Saccharomyces cerevisiae Inhibitory regulator protein IRA2 (IRA2)

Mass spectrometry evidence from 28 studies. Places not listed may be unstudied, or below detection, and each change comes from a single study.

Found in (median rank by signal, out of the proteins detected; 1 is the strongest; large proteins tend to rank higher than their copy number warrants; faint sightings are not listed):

cultured cells  #1700 of 3700 (17 studies, middle half 1400 to 2000)

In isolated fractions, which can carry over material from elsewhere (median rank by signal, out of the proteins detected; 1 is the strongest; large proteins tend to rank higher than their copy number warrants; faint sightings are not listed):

cultured cells, chromatin  #760 of 4600 (1 study)
cultured cells, carbonate-washed membranes  #720 of 2900 (1 study)
cultured cells, nucleus  #840 of 3400 (1 study)

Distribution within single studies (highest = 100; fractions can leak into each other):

fractions of cultured cells: carbonate-washed membranes 100, ER membranes, Rtn1 immunoisolation 68, crude membranes 59, whole 35

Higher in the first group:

rpn4 deletion vs wild type, both untreated — wild-type Saccharomyces cerevisiae cells grown in SCD medium — 4.5× (n=4)
oleate vs glucose as carbon source — whole cells of Saccharomyces cerevisiae strain BY4741 — 2× (n=4)

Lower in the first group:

nitrogen limitation (C/N 30) vs carbon limitation — Saccharomyces cerevisiae chemostat cultures at dilution rate 0.2 per hour — 1.3× (n=2)
nitrogen limitation (C/N 50) vs carbon limitation — Saccharomyces cerevisiae chemostat cultures at dilution rate 0.2 per hour — 1.5× (n=2)
desiccated and rehydrated soluble fraction vs total lysate — clarified lysate of Saccharomyces cerevisiae BY4742 cells from log-phase culture — 1.7× (n=3)

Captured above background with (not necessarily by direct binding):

GFP-Sgt1 pull-down vs GFP alone, after heat shock at 42 °C for 30 min — anti-GFP pull-downs from Saccharomyces cerevisiae cells expressing GFP or GFP-Sgt1 — 2.2× (n=4)
Pwp2-GFP pull-down vs GFP alone, both with empty vector — GFP-Trap pull-downs from baker's yeast cells — 2.2× (n=4)

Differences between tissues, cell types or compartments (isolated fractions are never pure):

Elo3-isolated ER membranes vs whole cell lysate — Saccharomyces cerevisiae cells expressing Elo3 bait grown in SCD complete medium — 2.5× higher (n=3)
Rtn1-isolated ER membranes vs whole cell lysate — Saccharomyces cerevisiae cells expressing Rtn1 bait grown in SCD complete medium — 2.6× higher (n=3)

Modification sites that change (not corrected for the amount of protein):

S1007 phosphorylation (P19158): nitrogen starvation vs exponential growth, wild type — Saccharomyces cerevisiae wild-type cells grown in synthetic dextrose complete medium — 5.2× higher (n=6)
S1018 phosphorylation (P19158): rapamycin for 1 h vs untreated, in npr1 deletion cells — Saccharomyces cerevisiae cells grown in synthetic dextrose complete medium — 3.6× lower (n=3)
S1018 phosphorylation (P19158): nitrogen starvation vs exponential growth, wild type — Saccharomyces cerevisiae wild-type cells grown in synthetic dextrose complete medium — 3.2× lower (n=6)
S1018 phosphorylation (P19158): starvation vs exponential growth — Saccharomyces cerevisiae BY4741 cells — 2× lower (n=2)
S1021 phosphorylation (P19158): nitrogen starvation vs exponential growth, wild type — Saccharomyces cerevisiae wild-type cells grown in synthetic dextrose complete medium — 2.6× lower (n=6)
S433 phosphorylation (P19158): 8 days of starvation vs exponential growth, both untreated — Saccharomyces cerevisiae cells grown in SD medium — 11× higher (n=3)
S433 phosphorylation (P19158): starvation vs exponential growth — Saccharomyces cerevisiae BY4741 cells — 4.1× higher (n=2)
S529 phosphorylation (P19158): nitrogen starvation vs exponential growth, wild type — Saccharomyces cerevisiae wild-type cells grown in synthetic dextrose complete medium — 1.6× higher (n=6)
S566 phosphorylation (P19158): 8 days of starvation vs exponential growth, both untreated — Saccharomyces cerevisiae cells grown in SD medium — quantified only in day 8 untreated (n=3)
S631 phosphorylation (P19158): PKA inhibitor vs untreated, in exponential growth — Saccharomyces cerevisiae cells grown in SD medium — 11× lower (n=3)
S631 phosphorylation (P19158): 8 days of starvation vs exponential growth, both untreated — Saccharomyces cerevisiae cells grown in SD medium — 15× lower (n=3)
S631 phosphorylation (P19158): heat shock vs exponential growth, both untreated — Saccharomyces cerevisiae cells grown in SD medium — 8.8× lower (n=3)
S631 phosphorylation (P19158): nitrogen starvation vs exponential growth, wild type — Saccharomyces cerevisiae wild-type cells grown in synthetic dextrose complete medium — 7.8× lower (n=6)
S631 phosphorylation (P19158): starvation vs exponential growth — Saccharomyces cerevisiae BY4741 cells — 7× lower (n=2)
S870 and/or S871 phosphorylation (P19158): 8 days of starvation vs exponential growth, both untreated — Saccharomyces cerevisiae cells grown in SD medium — quantified only in day 8 untreated (n=3)
S919 phosphorylation (P19158): nitrogen starvation vs exponential growth, wild type — Saccharomyces cerevisiae wild-type cells grown in synthetic dextrose complete medium — 1.6× higher (n=6)
S928 phosphorylation (P19158): rim15 deletion vs wild type, both treated with rapamycin for 1 h — Saccharomyces cerevisiae cells grown in synthetic dextrose complete medium — 2.4× lower (n=3)
S928 phosphorylation (P19158): starvation vs exponential growth — Saccharomyces cerevisiae BY4741 cells — 12× lower (n=2)
S967 phosphorylation (P19158): rapamycin for 1 h vs untreated, in npr1 deletion cells — Saccharomyces cerevisiae cells grown in synthetic dextrose complete medium — 1.6× higher (n=3)
S967 phosphorylation (P19158): nitrogen starvation vs exponential growth, wild type — Saccharomyces cerevisiae wild-type cells grown in synthetic dextrose complete medium — 4.3× higher (n=6)
S995 phosphorylation (P19158): nitrogen starvation vs exponential growth, wild type — Saccharomyces cerevisiae wild-type cells grown in synthetic dextrose complete medium — 5.9× lower (n=6)
S995 phosphorylation (P19158): starvation vs exponential growth — Saccharomyces cerevisiae BY4741 cells — quantified only in Exponential (n=2)